# Mus musculus Ezh2 Histone-lysine N-methyltransferase EZH2 [Q61188]

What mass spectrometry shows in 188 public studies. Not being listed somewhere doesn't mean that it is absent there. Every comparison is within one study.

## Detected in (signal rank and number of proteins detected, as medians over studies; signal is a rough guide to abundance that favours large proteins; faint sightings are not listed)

  lymph node T cells; no. 1200 of 7000 (1 study)
  MH22a cells; no. 1200 of 6300 (1 study)
  Th2 cells; no. 1300 of 7200 (2 studies, 900 to 1700)
  Hoxb8 progenitor cells; no. 1100 of 4800 (1 study)
  blood progenitor cells; no. 1500 of 8300 (1 study)
  induced regulatory T cells; no. 1100 of 3800 (1 study)
  E0771 cells; no. 1400 of 6000 (1 study)
  retinal progenitor cells; no. 1300 of 4700 (1 study)
  bone marrow pro/pre-B cells; no. 1300 of 4200 (1 study)
  gastruloids; no. 1400 of 5000 (1 study)
  posterior presomitic mesoderm; no. 1800 of 7400 (1 study)
  anterior presomitic mesoderm; no. 1800 of 7500 (1 study)
  blastocyst; no. 1400 of 4300 (4 studies, 1200 to 3000)
  MutuDC cells; no. 1700 of 6400 (1 study)
  activated CD4+ T cells; no. 1500 of 4800 (1 study)
  embryonic stem cells; no. 1500 of 4900 (25 studies, middle half 1200 to 1900)
  γδT17 cells; no. 1700 of 6100 (1 study)
  ML-1 cells; no. 1900 of 7000 (1 study)
  somites; no. 2000 of 7500 (1 study)
  mIMCD-3 cells; no. 1700 of 5100 (2 studies, 1600 to 1800)
  leukemia stem cells; no. 1900 of 6100 (2 studies, 1400 to 2300)
  CD4+ T cells; no. 2000 of 7100 (7 studies, 1300 to 3300)
  Hoxb8-derived neutrophils; no. 1500 of 3900 (1 study)
  pluripotent stem cells; no. 2100 of 7000 (1 study)
  spermatocytes; no. 2100 of 7000 (1 study)
  cytotoxic T cells; no. 2100 of 6600 (5 studies, 980 to 2600)
  embryo head; no. 2200 of 7400 (1 study)
  8-cell embryo; no. 1700 of 3900 (2 studies, 1500 to 1800)
  bone marrow inflammatory monocytes; no. 2200 of 6700 (1 study)
  CD8+ T cells; no. 2200 of 6800 (12 studies, middle half 1700 to 3100)
  preCFU-E bone marrow progenitors; no. 1800 of 4400 (1 study)
  preMegE bone marrow progenitors; no. 1800 of 4200 (1 study)
  J774A.1 cells; no. 2100 of 5900 (1 study)
  N9 microglia; no. 2200 of 6300 (1 study)
  activated splenocytes; no. 2000 of 5000 (1 study)
  pre-B cells; no. 1600 of 3000 (2 studies, 1200 to 1900)
  T cells; no. 2300 of 6100 (3 studies, 1600 to 2600)
  CGR8 cells; no. 2200 of 6000 (1 study)
  Hepa 1-6 cells; no. 2300 of 6100 (2 studies, 1500 to 3100)
  thymus; no. 2700 of 7900 (2 studies, 2000 to 3400)
  muscle satellite cells; no. 1600 of 2700 (1 study)
  T-cell blasts; no. 2100 of 4100 (1 study)
  B cells; no. 2600 of 6800 (2 studies, 1600 to 3700)
  NIH-3T3 cells; no. 2700 of 6800 (3 studies, 2400 to 4400)
  Hoxb8-FL cells; no. 1700 of 2600 (1 study)
  2-cell embryo; no. 1600 of 2200 (1 study)
  NSC-34 cells; no. 2700 of 6300 (1 study)
  mammary tumor cells; no. 1800 of 2700 (1 study)
  colon epithelial cells; no. 3000 of 7700 (1 study)
  spermatogonia; no. 2700 of 5900 (2 studies, 2500 to 2900)
  late 2-cell embryo; no. 2500 of 5200 (2 studies, 2400 to 2600)
  Th17 cells; no. 2700 of 6000 (1 study)
  Ba/F3 cells; no. 2500 of 5300 (2 studies, 2500 to 2600)
  activated B cells; no. 3100 of 7800 (2 studies, 2600 to 3600)
  embryonic fibroblasts; no. 2800 of 6400 (13 studies, middle half 2500 to 4200)
  fetal liver HSPCs; no. 2200 of 3800 (1 study)
  AML cells; no. 2700 of 5600 (1 study)
  MII oocytes; no. 2600 of 5200 (2 studies, 2100 to 3200)
  MEF cells; no. 2600 of 5100 (1 study)
  bone marrow monocytes; no. 2400 of 4200 (1 study)
  MIN6 cells; no. 3500 of 8300 (1 study)
  BMA3.1A7 cells; no. 2900 of 5500 (1 study)
  late 1-cell embryo; no. 2800 of 5200 (2 studies, 2200 to 3400)
  spleen; no. 3400 of 7500 (3 studies, 2900 to 5000)
  embryo; no. 2900 of 5700 (1 study)
  immortalized bone marrow-derived macrophages; no. 3000 of 5700 (2 studies, 2000 to 4100)
  osteoclasts; no. 2400 of 3500 (1 study)
  hematopoietic progenitor cells; no. 3300 of 6600 (1 study)
  naive CD4+ T cells; no. 2500 of 3800 (1 study)
  B16-F10 cells; no. 3500 of 7400 (1 study)
  neuroblastoma tumor; no. 3700 of 8200 (2 studies, 3100 to 4300)
  B16 cells; no. 3100 of 5600 (1 study)
  small cell lung cancer cells; no. 3200 of 5700 (1 study)
  CLU177 cells; no. 2700 of 4100 (1 study)
  lineage-negative bone marrow cells; no. 2700 of 4000 (1 study)
  head; no. 3300 of 5800 (1 study)
  cortical neurons; no. 3100 of 5200 (2 studies, 2400 to 3800)
  kidney medullary cells; no. 2800 of 4200 (1 study)
  colon epithelium (Mus musculus with Citrobacter rodentium); no. 3500 of 6300 (1 study)
  ovary; no. 3900 of 7900 (1 study)
  fibroblasts; no. 3000 of 4800 (1 study)
  neocortex; no. 3200 of 5100 (1 study)
  RAW264.7 cells; no. 3500 of 6200 (1 study)
  bone marrow-derived macrophages; no. 3800 of 7100 (4 studies, 3500 to 4700)
  muscle stem cells; no. 3800 of 6900 (1 study)
  bone marrow; no. 4100 of 7600 (2 studies, 3900 to 4400)
  immortalized macrophages; no. 3400 of 4900 (1 study)
  hepatoma cells; no. 4400 of 8600 (1 study)
  IMG microglial cells; no. 4300 of 7700 (2 studies, 3900 to 4800)
  blood myeloid cells; no. 3900 of 6000 (1 study)
  lung adenocarcinoma cells; no. 3800 of 5500 (1 study)
  spleen B cells; no. 4000 of 5900 (2 studies, 3700 to 4300)
  round spermatids; no. 4400 of 7000 (1 study)
  testis; no. 5200 of 8600 (1 study)
  spinal cord stem cell cultures; no. 5300 of 7700 (1 study)

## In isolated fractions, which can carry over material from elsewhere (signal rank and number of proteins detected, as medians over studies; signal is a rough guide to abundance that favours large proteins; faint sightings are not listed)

  embryonic stem cells, nuclear extract; no. 390 of 3200 (2 studies, 330 to 460)
  embryonic stem cells, mitotic chromosomes; no. 440 of 3100 (1 study)
  embryonic stem cells, nucleus; no. 560 of 4900 (2 studies, 360 to 760)
  pluripotent stem cells, chromatin; no. 650 of 5600 (1 study)
  embryonic stem cells, chromatin; no. 540 of 3400 (6 studies, 310 to 570)
  embryonic fibroblasts, chromatin gradient fraction 2; no. 440 of 1900 (1 study)
  early differentiated embryonic stem cells, chromatin; no. 820 of 4200 (1 study)
  C2C12 cells, nucleus; no. 1400 of 5800 (1 study)
  epiblast stem cells, chromatin; no. 1200 of 4000 (1 study)
  stem cells, chromatin; no. 1300 of 4600 (1 study)

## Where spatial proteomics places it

  nuclear chromatin; E14TG2a cells
  chromatin; E14TG2a cells

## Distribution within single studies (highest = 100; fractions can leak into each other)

  blastocyst 100, 8-cell embryo 54, morula 52, MII oocytes 44, down to late 2-cell embryo 34
  fractions of neural stem cells: nucleus 100, whole 20, cytosol 15

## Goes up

  primary B cells from mouse lymph nodes, activated in culture; LPS + IL-4 stimulation vs naive: 2.3x (n=3)
  primary B cells from mouse lymph nodes; activated vs naive: 4.8x (n=3)
  CD19+ B cells sorted from lymph nodes of adult C57BL/6 mice; LPS and IL-4 (24 h) vs naive: 3.1x (n=3)
  B cells purified from lymph nodes of adult C57BL/6 mice; anti-CD40 (40 h) vs naive: 2.1x (n=3)
  B cells purified from lymph nodes of adult C57BL/6 mice; anti-CD40 + IL-4 (40 h) vs naive: 6.9x (n=3)
  B cells purified from lymph nodes of adult C57BL/6 mice; anti-IgM (40 h) vs naive: 6.3x (n=3)
  B cells purified from lymph nodes of adult C57BL/6 mice; anti-IgM + anti-CD40 (40 h) vs naive: 8.3x (n=3); this study has 2 more such comparisons
  blastocysts from C57BL/6J female x PWK/PhJ male mice, cultured in vitro from 8-cell embryos vs full-grown oocytes of C57BL/6J female mice; blastocyst vs full-grown oocyte: quantified only in Blastocyst (n=2)
  CD8+ T cells from wild-type mice; CD3/CD28 stimulation for 48 h vs not stimulated, Foxk1 knockout: 3.5x (n=4)
  EpCAM+ colonic epithelial cells sorted from distal colon of C57BL/6 mice; wild-type C. rodentium-attached cells (6 dpi) vs uninfected: 1.5x (n=3)
  EpCAM+ colonic epithelial cells sorted from distal colon of C57BL/6 mice; CRM12 C. rodentium-attached cells (6 dpi) vs uninfected: 1.5x (n=3)
  chromatin purified by SPACE from 46C mouse embryonic stem cells; 2i + LIF medium vs serum + LIF medium: 2.2x (n=2)
  immortalized bone-marrow-derived macrophages from mice; Pam3CSK4 priming then transfected Kdo2-lipid A vs untreated: 3.3x (n=3)
  intestinal epithelial cells isolated from the colon of mice; wild-type Citrobacter rodentium infection vs uninfected: 1.9x (n=2)
  isolated glomeruli of mice; anti-THSD7A IgG vs control IgG, in wild-type mice: 1.6x (n=7)
  sorted male germ cells from mouse testis; round spermatids vs late diplotene spermatocytes: 1.9x (n=3)

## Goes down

  splenic B cells from Cd23-cre mice activated for 24 h on CD40L-expressing feeder cells with IL-4; Eif4a1 knockout vs wild type: 1.8x (n=3)
  splenic follicular B cells from mice, sorted and activated in culture with anti-IgM and IL-4 for 24 h; Myc knockout vs control: 1.6x (n=3)
  primary B cells from mouse lymph nodes, activated in culture; rapamycin vs no rapamycin, both with anti-IgM + anti-CD40 + IL-4: 1.7x (n=3)
  mouse Ba/F3 cells expressing FLT3-ITD with the insertion in the juxtamembrane domain; quizartinib (24 h) vs untreated: 2.4x (n=4)
  mouse Ba/F3 cells expressing FLT3-ITD with the insertion in the tyrosine kinase domain; quizartinib (24 h) vs untreated: 2.5x (n=4)
  subcellular fractions of mouse Ba/F3 cells expressing FLT3-ITD in the juxtamembrane domain; midostaurin (100 nM, 24 h) vs untreated: 1.9x (n=3)
  EpCAM+ colonic epithelial cells sorted from distal colon of C57BL/6 mice; C. rodentium-attached vs non-attached cells, CRM12 infection at 6 dpi: 1.3x (n=3)
  mouse embryonic stem cells (E14TG2a) differentiated towards epiblast-like cells; 72 h of epiblast-like cell induction vs untreated: 1.8x (n=4)
  mouse E14Tg2a embryonic stem cells; serum/LIF steady state vs 2iL ground state: 1.8x (n=3)
  mouse E14Tg2a embryonic stem cells; 2iL to serum/LIF for 7 days vs 2iL: 1.5x (n=3)
  mouse EPP2 pancreatic cancer cells with doxycycline-induced Cas9; Ctu1 knockout vs control, both with 50 nM rapamycin: 1.7x (n=5)
  mouse EPP2 pancreatic cancer cells with doxycycline-induced Cas9; Elp3 knockout vs control, both with 50 nM rapamycin: 1.7x (n=5)
  mouse EPP2 pancreatic cancer cells with doxycycline-induced Cas9; 50 nM rapamycin (40 h) vs DMSO in Ctu1 knockout cells: 1.7x (n=5)
  mouse EPP2 pancreatic cancer cells with doxycycline-induced Cas9; 50 nM rapamycin (40 h) vs DMSO in Elp3 knockout cells: 1.6x (n=5)
  mouse embryonic stem cell-derived gastruloids; 48 h vs 0 h: 2x (n=3)
  mouse embryonic stem cell-derived gastruloids; 72 h vs 0 h: 2.2x (n=3)
  mouse embryonic stem cell-derived gastruloids; 96 h vs 0 h: 2.2x (n=3)
  mouse embryonic stem cell-derived gastruloids; 120 h vs 0 h: 2.1x (n=3)
  mini-gut organoids grown from mouse Lgr5+ intestinal stem cells in Matrigel; differentiated enterocyte-like state (Wnt inhibition with IWP-2) vs crypt-like state (Wnt stimulation with CHIR99021): 2.2x (n=3)
  mini-gut organoids grown in Matrigel from mouse Lgr5+ intestinal stem cells; differentiated (Wnt inhibition, IWP-2) vs crypt-like (Wnt stimulation, CHIR99021): 2.2x (n=3)
  quiescent primary lung fibroblasts from mice, grown to confluence in culture; 32 °C vs 37 °C, both in 350 mOsm/l medium: 1.7x (n=2)
  cultured primary mouse mast cells; IgE and IL-4 vs untreated: 2.2x (n=4)
  cultured primary mouse mast cells; IgE, IL-4 and IL-33 vs untreated: 1.8x (n=4)
  neocortex lysate of CD-1 mice; E15.5 vs E14: 1.8x (n=3)
  neocortex lysate of CD-1 mice; P0 vs E17: 2x (n=3)
  sorted male germ cells from mouse testis; early diplotene vs late pachytene spermatocytes: 2.5x (n=3)
  spleen of C57BL/6J mice; 4 weeks vs 1 week of age: 1.7x (n=10)
  spleen of C57BL/6J mice; 8 weeks vs 4 weeks of age: 1.6x (n=10)

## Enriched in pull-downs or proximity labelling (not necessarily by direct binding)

  immunoprecipitates from the cytoplasmic fraction of mouse B16 melanoma cells; anti-EZH2 pull-down vs IgG control: quantified only in EZH2 IP (n=3)
  streptavidin pull-downs of EdU-labelled DNA-bound proteins from murine polyomavirus-infected C57 mouse embryonic fibroblasts; EdU pulse-chase (2 h) vs DMSO control with 2 h chase: quantified only in Chase EdU (n=5)
  streptavidin pull-downs of nuclear lysates from mouse embryonic stem cells expressing BASU-tagged constructs; CBX7 reader-BASU pull-down vs nuclear BASU alone: 7.5x (n=4)
  streptavidin pull-downs of nuclear lysates from mouse embryonic stem cells expressing BASU-tagged constructs; CBX7-TAF3 dual reader-BASU pull-down vs nuclear BASU alone: 5.4x (n=4)
  streptavidin pull-downs of nuclear lysates from mouse embryonic stem cells expressing BASU-tagged constructs; TAF3 reader-BASU pull-down vs nuclear BASU alone: 2.4x (n=4)
  mitotic lysate pellet of metaphase-arrested mouse E14Tg2a embryonic stem cells; flow-sorted mitotic chromosomes vs mitotic lysate pellet: 4.3x (n=3)
  anti-TET1 ChIP-MS pull-downs from mouse embryonic stem cells grown in serum plus LIF; TET1 pull-down from wild-type cells vs Tet1 knockout cells: quantified only in wild type (n=3)
  ChIP pull-downs of crosslinked chromatin from mouse R1E embryonic stem cells; TRF2 ChIP vs IgG ChIP: 3.1x (n=4)
  co-immunoprecipitations from wild-type mouse embryonic stem cells; EED pull-down vs control IgG: quantified only in EED pull-down (n=3)
  anti-FLAG pull-downs from nuclear extracts of mouse embryonic stem cells; Flag-SUZ12-L pull-down vs untagged Suz12 knockout: quantified only in SUZ12-L rescue (n=3)
  anti-FLAG pull-downs from nuclear extracts of mouse embryonic stem cells; Flag-SUZ12-S pull-down vs untagged Suz12 knockout: quantified only in SUZ12-S rescue (n=3)
  immunoprecipitations from nuclear extracts of mouse E14 embryonic stem cells; anti-SUZ12 IP vs IgG control IP: 810x (n=3)
  immunoprecipitations from nuclear extracts of mouse E14 embryonic stem cells; anti-JARID2 IP vs IgG control IP: 16x (n=3)
  anti-KLF5 and control IgG immunoprecipitations from mouse E14 embryonic stem cells; KLF5 antibody pull-down vs IgG control: quantified only in ESC KLF5 (n=3)
  anti-FLAG pull-downs from testis nuclear extracts of adult mice; Flag-EZH1 pull-down vs untagged control: quantified only in EZH1-Flag (n=3)
  anti-FLAG pull-downs from testis nuclear extracts of adult mice; Flag-EZH2 pull-down vs untagged control: quantified only in EZH2-Flag (n=2)
  anti-EED pull-downs from mouse trophoblast stem cells; EED pull-down from wild-type vs Eed knockout cells: quantified only in wild type (n=3)

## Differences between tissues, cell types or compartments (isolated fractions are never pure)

  Mus musculus bone marrow monocytes; CD11b-high vs CD11b-low precursors, both from control mice: 1.7x lower (n=4)
  mouse neural stem cells; nucleus vs whole cell input: 4.9x higher (n=4)
  mouse neural stem cells; nucleus vs cytosol: 6.1x higher (n=4)
  Mus musculus T-cell blasts; exosomes vs parental cell lysate: 81x lower (n=3)

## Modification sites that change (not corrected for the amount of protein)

  S362 phosphorylation (Q61188): mouse NMuMG mammary epithelial cells stably expressing the indicated construct; full-length Fgfr2 overexpression vs GFP: quantified only in Fgfr2-FL (n=4)
  S363 phosphorylation (Q61188): mouse Ba/F3 pro-B cells expressing JAK2; EPO vs untreated, wild-type JAK2: 2x lower (n=4)
  S363 phosphorylation (Q61188): mouse Ba/F3 pro-B cells expressing JAK2; ruxolitinib and EPO vs EPO alone, wild-type JAK2: 1.8x higher (n=4)
  S363 phosphorylation (Q61188): mouse NMuMG mammary epithelial cells stably expressing the indicated construct; Fgfr2 lacking exon 18 fused to Bicc1 vs full-length Fgfr2 fused to Bicc1: 1.7x lower (n=3)
  S366 phosphorylation (Q61188): mouse Ba/F3 pro-B cells expressing JAK2; ruxolitinib and EPO vs EPO alone, wild-type JAK2: 3.2x higher (n=4)
  S366 phosphorylation (Q61188): mouse embryonic stem cells (E14TG2a) differentiated towards epiblast-like cells; 72 h of epiblast-like cell induction vs untreated: quantified only in 0 min (n=4)
  S380 phosphorylation (Q61188): mouse Ba/F3 pro-B cells expressing JAK2; JAK2 V617F vs wild-type JAK2, both untreated: 2.5x higher (n=4)
  S380 phosphorylation (Q61188): hippocampus of adult male C57BL/6N mice; pilocarpine-induced status epilepticus vs mock treatment, both 24 h after, diazepam given to both: 1.6x higher (n=4)
  S380 phosphorylation (Q61188): quiescent primary lung fibroblasts from mice, grown to confluence in culture; 450 mOsm/l medium vs 350 mOsm/l control, both at 37 °C: 1.7x lower (n=2)
  S412 phosphorylation (Q61188): mouse embryonic stem cells (E14TG2a) differentiated towards epiblast-like cells; 6 h of epiblast-like cell induction vs untreated: quantified only in 6 h (n=4)
  T367 phosphorylation (Q61188): mouse 3T3-L1 adipocytes differentiated in culture; LY2090314 (100 nM, 20 min) vs DMSO: 2.5x lower (n=4)
  T367 phosphorylation (Q61188): mouse Ba/F3 pro-B cells expressing JAK2; ruxolitinib and EPO vs EPO alone, wild-type JAK2: 1.8x higher (n=4)
  T367 phosphorylation (Q61188): mouse NMuMG mammary epithelial cells stably expressing the indicated construct; Fgfr2 lacking exon 18 overexpression vs GFP: 2.4x lower (n=4)
  T487 phosphorylation (Q61188): mouse Ba/F3 pro-B cells expressing JAK2 V617F; Ybx1 shRNA knockdown vs non-targeting shRNA: 1.6x lower (n=4)
  T487 phosphorylation (Q61188): mouse embryonic stem cells (E14TG2a) differentiated towards epiblast-like cells; 72 h of epiblast-like cell induction vs untreated: 2x lower (n=4)